## ALDH7A1, Alpha-aminoadipic semialdehyde dehydrogenase in Macaca mulatta [H9FV16]

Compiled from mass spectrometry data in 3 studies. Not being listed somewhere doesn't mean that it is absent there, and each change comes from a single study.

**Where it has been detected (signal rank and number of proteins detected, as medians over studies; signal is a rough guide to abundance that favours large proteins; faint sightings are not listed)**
- liver [rank 240 of 4900 (1 study)]
- kidney [rank 270 of 5900 (1 study)]
- adrenal gland [rank 630 of 7100 (1 study)]
- fallopian tube [rank 600 of 6400 (1 study)]
- ovary [rank 510 of 4400 (1 study)]
- stomach [rank 720 of 6600 (1 study)]
- pancreas [rank 670 of 5300 (1 study)]
- uterus [rank 680 of 4800 (1 study)]
- hippocampus [rank 750 of 5800 (1 study)]
- hypothalamus [rank 780 of 6100 (1 study)]
- carotid artery [rank 700 of 4500 (1 study)]
- pituitary gland [rank 890 of 7200 (1 study)]
- ileocecum [rank 810 of 5300 (1 study)]
- thyroid gland [rank 830 of 5000 (1 study)]
- frontal pole [rank 950 of 6000 (1 study)]
- skin of back [rank 910 of 5300 (1 study)]
- supramarginal gyrus [rank 990 of 6200 (1 study)]
- duodenum [rank 1000 of 5900 (1 study)]
- superior temporal gyrus [rank 1100 of 6000 (1 study)]
- lung [rank 1100 of 6200 (1 study)]
- cecum [rank 1300 of 6500 (1 study)]
- aortic arch [rank 1200 of 4800 (1 study)]
- spleen [rank 1500 of 6400 (1 study)]
- heart [rank 1100 of 3300 (1 study)]
- facial skin [rank 1100 of 3400 (1 study)]
- femoral vein [rank 1100 of 3300 (1 study)]
- thymus [rank 1700 of 6800 (1 study)]
- entorhinal cortex [rank 750 of 1300 (1 study)]
- primary visual cortex [rank 750 of 1200 (1 study)]
- dorsolateral prefrontal cortex [rank 740 of 1100 (1 study)]
- femoral artery [rank 1300 of 3500 (1 study)]
- seminal plasma [rank 940 of 1600 (1 study)]